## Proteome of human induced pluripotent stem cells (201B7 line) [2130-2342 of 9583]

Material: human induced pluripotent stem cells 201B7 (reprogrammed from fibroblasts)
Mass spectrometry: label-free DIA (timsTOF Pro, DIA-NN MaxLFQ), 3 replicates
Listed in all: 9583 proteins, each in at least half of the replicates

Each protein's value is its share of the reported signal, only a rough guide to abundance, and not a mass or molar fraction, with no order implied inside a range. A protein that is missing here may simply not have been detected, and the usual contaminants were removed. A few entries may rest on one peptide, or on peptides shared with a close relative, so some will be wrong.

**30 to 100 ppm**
AAGAB (Alpha- and gamma-adaptin-binding protein p34) [Q6PD74]; ABCD3 (ATP-binding cassette sub-family D member 3) [P28288]; ACADSB (Short/branched chain specific acyl-CoA dehydrogenase, mitochondrial) [P45954]; ADAM10 (Disintegrin and metalloproteinase domain-containing protein 10) [O14672]; ADD2 (Beta-adducin) [P35612]; AGFG1 (Arf-GAP domain and FG repeat-containing protein 1) [P52594]; AGPAT1 (1-acyl-sn-glycerol-3-phosphate acyltransferase alpha) [Q99943]; AK3 (GTP:AMP phosphotransferase AK3, mitochondrial) [Q9UIJ7]; ALG8 (Dolichyl pyrophosphate Glc1Man9GlcNAc2 alpha-1,3-glucosyltransferase) [Q9BVK2]; ANKFY1 (Rabankyrin-5) [Q9P2R3]; AP1B1 (AP-1 complex subunit beta-1) [Q10567]; API5 (Apoptosis inhibitor 5) [Q9BZZ5]; APIP (Methylthioribulose-1-phosphate dehydratase) [Q96GX9]; AQR (RNA helicase aquarius) [O60306]; ATG16L1 (Autophagy-related protein 16-1) [Q676U5]; ATP2B1 (Plasma membrane calcium-transporting ATPase 1) [P20020].
ATP6AP1 (V-type proton ATPase subunit S1) [Q15904]; ATP6V1D (V-type proton ATPase subunit D) [Q9Y5K8]; AVEN (Cell death regulator Aven) [Q9NQS1]; BABAM1 (BRISC and BRCA1-A complex member 1) [Q9NWV8]; BRD3 (Bromodomain-containing protein 3) [Q15059]; BST2 (Bone marrow stromal antigen 2) [Q10589]; BUB1B (Mitotic checkpoint serine/threonine-protein kinase BUB1 beta) [O60566]; BUD31 (Protein BUD31 homolog) [P41223]; C11orf68 (UPF0696 protein C11orf68) [Q9H3H3]; C8orf33 (UPF0488 protein C8orf33) [Q9H7E9]; CALB1 (Calbindin) [P05937]; CARNMT1 (Carnosine N-methyltransferase) [Q8N4J0]; CCDC25 (Coiled-coil domain-containing protein 25) [Q86WR0]; CDC20 (Cell division cycle protein 20 homolog) [Q12834]; CDCA8 (Borealin) [Q53HL2]; CDH3 (Cadherin-3) [P22223].
CGNL1 (Cingulin-like protein 1) [Q0VF96]; CHID1 (Chitinase domain-containing protein 1) [Q9BWS9]; CLP1 (Polyribonucleotide 5'-hydroxyl-kinase Clp1) [Q92989]; CLTCL1 (Clathrin heavy chain 2) [P53675]; CNN1 (Calponin-1) [P51911]; CNOT11 (CCR4-NOT transcription complex subunit 11) [Q9UKZ1]; CNOT9 (CCR4-NOT transcription complex subunit 9) [Q92600]; COL23A1 (Collagen alpha-1(XXIII) chain) [Q86Y22]; COMT (Catechol O-methyltransferase) [P21964]; COPS5 (COP9 signalosome complex subunit 5) [Q92905]; COX17 (Cytochrome c oxidase copper chaperone) [Q14061]; CREBZF (CREB/ATF bZIP transcription factor) [Q9NS37]; CXXC1 (CXXC-type zinc finger protein 1) [Q9P0U4]; DCUN1D1 (DCN1-like protein 1) [Q96GG9]; DDX20 (Probable ATP-dependent RNA helicase DDX20) [Q9UHI6]; DDX52 (Probable ATP-dependent RNA helicase DDX52) [Q9Y2R4].
DECR1 (2,4-dienoyl-CoA reductase [(3E)-enoyl-CoA-producing], mitochondrial) [Q16698]; DHFR (Dihydrofolate reductase) [P00374]; DIDO1 (Death-inducer obliterator 1) [Q9BTC0]; DIRAS1 (GTP-binding protein Di-Ras1) [O95057]; DNAJB11 (DnaJ homolog subfamily B member 11) [Q9UBS4]; DNMT3A (DNA (cytosine-5)-methyltransferase 3A) [Q9Y6K1]; DNTTIP2 (Deoxynucleotidyltransferase terminal-interacting protein 2) [Q5QJE6]; DPM3 (Dolichol-phosphate mannosyltransferase subunit 3) [Q9P2X0]; ECHDC1 (Ethylmalonyl-CoA decarboxylase) [Q9NTX5]; EIF2B3 (Translation initiation factor eIF2B subunit gamma) [Q9NR50]; EPHX1 (Epoxide hydrolase 1) [P07099]; EPS8L1 (Epidermal growth factor receptor kinase substrate 8-like protein 1) [Q8TE68]; ERGIC1 (Endoplasmic reticulum-Golgi intermediate compartment protein 1) [Q969X5]; EXOC2 (Exocyst complex component 2) [Q96KP1]; FAM50A (Protein FAM50A) [Q14320]; FKBP8 (Peptidyl-prolyl cis-trans isomerase FKBP8) [Q14318].
FTHL17 (Ferritin heavy polypeptide-like 17) [Q9BXU8]; FTO (Alpha-ketoglutarate-dependent dioxygenase FTO) [Q9C0B1]; GADD45GIP1 (Large ribosomal subunit protein mL64) [Q8TAE8]; GALM (Galactose mutarotase) [Q96C23]; GGCX (Vitamin K-dependent gamma-carboxylase) [P38435]; GLRX5 (Glutaredoxin-related protein 5, mitochondrial) [Q86SX6]; GLUL (Glutamine synthetase) [P15104]; GOLPH3 (Golgi phosphoprotein 3) [Q9H4A6]; GPM6B (Neuronal membrane glycoprotein M6-b) [Q13491]; GPT2 (Alanine aminotransferase 2) [Q8TD30]; GTF3C2 (General transcription factor 3C polypeptide 2) [Q8WUA4]; GTF3C4 (General transcription factor 3C polypeptide 4) [Q9UKN8]; HACL1 (2-hydroxyacyl-CoA lyase 1) [Q9UJ83]; HAX1 (HCLS1-associated protein X-1) [O00165]; HCCS (Holocytochrome c-type synthase) [P53701]; HDAC1 (Histone deacetylase 1) [Q13547].
HEATR3 (HEAT repeat-containing protein 3) [Q7Z4Q2]; HIP1 (Huntingtin-interacting protein 1) [O00291]; HPF1 (Histone PARylation factor 1) [Q9NWY4]; HSDL1 (Inactive hydroxysteroid dehydrogenase-like protein 1) [Q3SXM5]; HTT (Huntingtin) [P42858]; ILKAP (Integrin-linked kinase-associated serine/threonine phosphatase 2C) [Q9H0C8]; ILVBL (2-hydroxyacyl-CoA lyase 2) [A1L0T0]; IQGAP2 (Ras GTPase-activating-like protein IQGAP2) [Q13576]; IRF3 (Interferon regulatory factor 3) [Q14653]; ITM2C (Integral membrane protein 2C) [Q9NQX7]; KCNJ1 (ATP-sensitive inward rectifier potassium channel 1) [P48048]; KIF22 (Kinesin-like protein KIF22) [Q14807]; KTN1 (Kinectin) [Q86UP2]; L1RE1 (LINE-1 retrotransposable element ORF1 protein) [Q9UN81]; LACTB2 (Endoribonuclease LACTB2) [Q53H82]; LARP4 (La-related protein 4) [Q71RC2].
LAS1L (Ribosomal biogenesis protein LAS1L) [Q9Y4W2]; LIG1 (DNA ligase 1) [P18858]; LIN28B (Protein lin-28 homolog B) [Q6ZN17]; LRPAP1 (Alpha-2-macroglobulin receptor-associated protein) [P30533]; MACF1 (Microtubule-actin cross-linking factor 1, isoforms 1/2/3/4/5) [Q9UPN3]; MAGI1 (Membrane-associated guanylate kinase, WW and PDZ domain-containing protein 1) [Q96QZ7]; MAP3K4 (Mitogen-activated protein kinase kinase kinase 4) [Q9Y6R4]; MAPRE2 (Microtubule-associated protein RP/EB family member 2) [Q15555]; MAZ (Myc-associated zinc finger protein) [P56270]; METAP1 (Methionine aminopeptidase 1) [P53582]; METTL1 (tRNA (guanine-N(7)-)-methyltransferase) [Q9UBP6]; MPG (DNA-3-methyladenine glycosylase) [P29372]; MRGBP (MRG/MORF4L-binding protein) [Q9NV56]; MRPL14 (Large ribosomal subunit protein uL14m) [Q6P1L8]; MRPL24 (Large ribosomal subunit protein uL24m) [Q96A35]; MRPL30 (Large ribosomal subunit protein uL30m) [Q8TCC3].
MRPL46 (Large ribosomal subunit protein mL46) [Q9H2W6]; MRPL53 (Large ribosomal subunit protein mL53) [Q96EL3]; MRPS17 (Small ribosomal subunit protein uS17m) [Q9Y2R5]; MRPS34 (Small ribosomal subunit protein mS34) [P82930]; MTCH1 (Mitochondrial carrier homolog 1) [Q9NZJ7]; NAA40 (N-alpha-acetyltransferase 40) [Q86UY6]; NACC1 (Nucleus accumbens-associated protein 1) [Q96RE7]; NARS2 (Asparaginyl-tRNA synthetase) [Q96I59]; NCOA5 (Nuclear receptor coactivator 5) [Q9HCD5]; NDRG3 (Protein NDRG3) [Q9UGV2]; NDUFA12 (NADH dehydrogenase [ubiquinone] 1 alpha subcomplex subunit 12) [Q9UI09]; NDUFA5 (NADH dehydrogenase [ubiquinone] 1 alpha subcomplex subunit 5) [Q16718]; NDUFA8 (NADH dehydrogenase [ubiquinone] 1 alpha subcomplex subunit 8) [P51970]; NDUFAF7 (Protein arginine methyltransferase NDUFAF7, mitochondrial) [Q7L592]; NIPBL (Nipped-B-like protein) [Q6KC79]; NLGN4X (Neuroligin-4, X-linked) [Q8N0W4].
NOL10 (Nucleolar protein 10) [Q9BSC4]; NOL6 (Nucleolar protein 6) [Q9H6R4]; NRBP1 (Nuclear receptor-binding protein) [Q9UHY1]; ORC3 (Origin recognition complex subunit 3) [Q9UBD5]; ORC4 (Origin recognition complex subunit 4) [O43929]; PAK1IP1 (p21-activated protein kinase-interacting protein 1) [Q9NWT1]; PARD6B (Partitioning defective 6 homolog beta) [Q9BYG5]; PARG (Poly(ADP-ribose) glycohydrolase) [Q86W56]; PCM1 (Pericentriolar material 1 protein) [Q15154]; PCYOX1L (Prenylcysteine oxidase 1-like) [Q8NBM8]; PDCD6 (Programmed cell death protein 6) [O75340]; PDCL3 (Phosducin-like protein 3) [Q9H2J4]; PLEKHA5 (Pleckstrin homology domain-containing family A member 5) [Q9HAU0]; PNPT1 (Polyribonucleotide nucleotidyltransferase 1, mitochondrial) [Q8TCS8]; POMP (Proteasome maturation protein) [Q9Y244]; PON2 (Serum paraoxonase/arylesterase 2) [Q15165].
PPP1R8 (Nuclear inhibitor of protein phosphatase 1) [Q12972]; PPP2CB (Serine/threonine-protein phosphatase 2A catalytic subunit beta isoform) [P62714]; PPP4R2 (Serine/threonine-protein phosphatase 4 regulatory subunit 2) [Q9NY27]; PRMT3 (Protein arginine N-methyltransferase 3) [O60678]; PRPF31 (U4/U6 small nuclear ribonucleoprotein Prp31) [Q8WWY3]; PRPSAP1 (Phosphoribosyl pyrophosphate synthase-associated protein 1) [Q14558]; PRRC1 (Protein PRRC1) [Q96M27]; PSMG4 (Proteasome assembly chaperone 4) [Q5JS54]; RAB1B (Ras-related protein Rab-1B) [Q9H0U4]; RAB3D (Ras-related protein Rab-3D) [O95716]; RAB8A (Ras-related protein Rab-8A) [P61006]; RABL3 (Rab-like protein 3) [Q5HYI8]; RBM4 (RNA-binding protein 4) [Q9BWF3]; RER1 (Protein RER1) [O15258]; RETREG3 (Reticulophagy regulator 3) [Q86VR2]; RNASEH2C (Ribonuclease H2 subunit C) [Q8TDP1].
RNF114 (E3 ubiquitin-protein ligase RNF114) [Q9Y508]; RPAP3 (RNA polymerase II-associated protein 3) [Q9H6T3]; RPL26L1 (Ribosomal protein uL24-like) [Q9UNX3]; S100A10 (Protein S100-A10) [P60903]; SAP130 (Histone deacetylase complex subunit SAP130) [Q9H0E3]; SBDS (Ribosome maturation protein SBDS) [Q9Y3A5]; SCAMP1 (Secretory carrier-associated membrane protein 1) [O15126]; SCCPDH (Saccharopine dehydrogenase-like oxidoreductase) [Q8NBX0]; SCYL1 (N-terminal kinase-like protein) [Q96KG9]; SCYL2 (SCY1-like protein 2) [Q6P3W7]; SGPL1 (Sphingosine-1-phosphate lyase 1) [O95470]; SKIC2 (Superkiller complex protein 2) [Q15477]; SLC23A3 (Solute carrier family 23 member 3) [Q6PIS1]; SLC25A22 (Mitochondrial glutamate carrier 1) [Q9H936]; SMNDC1 (Survival of motor neuron-related-splicing factor 30) [O75940]; SORL1 (Sortilin-related receptor) [Q92673].
SPATS2L (SPATS2-like protein) [Q9NUQ6]; SPC24 (Kinetochore protein Spc24) [Q8NBT2]; SPOUT1 (28S rRNA (uridine-N(3))-methyltransferase) [Q5T280]; SQSTM1 (Sequestosome-1) [Q13501]; SRPK1 (SRSF protein kinase 1) [Q96SB4]; STAG1 (Cohesin subunit SA-1) [Q8WVM7]; STRN (Striatin) [O43815]; SUGP2 (SURP and G-patch domain-containing protein 2) [Q8IX01]; TAF8 (Transcription initiation factor TFIID subunit 8) [Q7Z7C8]; TBC1D13 (TBC1 domain family member 13) [Q9NVG8]; TBCC (Tubulin-specific chaperone C) [Q15814]; TBRG4 (FAST kinase domain-containing protein 4) [Q969Z0]; THOC1 (THO complex subunit 1) [Q96FV9]; TMA16 (Translation machinery-associated protein 16) [Q96EY4]; TMED4 (Transmembrane emp24 domain-containing protein 4) [Q7Z7H5]; TPP1 (Tripeptidyl-peptidase 1) [O14773].
TRAF2 (TNF receptor-associated factor 2) [Q12933]; TTC4 (Tetratricopeptide repeat protein 4) [O95801]; UBE4B (Ubiquitin conjugation factor E4 B) [O95155]; UNG (Uracil-DNA glycosylase) [P13051]; URB2 (Unhealthy ribosome biogenesis protein 2 homolog) [Q14146]; UTP3 (Something about silencing protein 10) [Q9NQZ2]; VKORC1 (Vitamin K epoxide reductase complex subunit 1) [Q9BQB6]; VPS45 (Vacuolar protein sorting-associated protein 45) [Q9NRW7]; VPS4A (Vacuolar protein sorting-associated protein 4A) [Q9UN37]; VWA5A (von Willebrand factor A domain-containing protein 5A) [O00534]; VWCE (von Willebrand factor C and EGF domain-containing protein) [Q96DN2]; WASHC5 (WASH complex subunit 5) [Q12768]; WDR62 (WD repeat-containing protein 62) [O43379]; WDR70 (WD repeat-containing protein 70) [Q9NW82]; WFIKKN2 (WAP, Kazal, immunoglobulin, Kunitz and NTR domain-containing protein 2) [Q8TEU8]; XAB2 (Pre-mRNA-splicing factor SYF1) [Q9HCS7].
YME1L1 (ATP-dependent zinc metalloprotease YME1L1) [Q96TA2]; YTHDF3 (YTH domain-containing family protein 3) [Q7Z739]; ZBTB17 (Zinc finger and BTB domain-containing protein 17) [Q13105]; ZCCHC8 (Zinc finger CCHC domain-containing protein 8) [Q6NZY4]; ZNF462 (Zinc finger protein 462) [Q96JM2].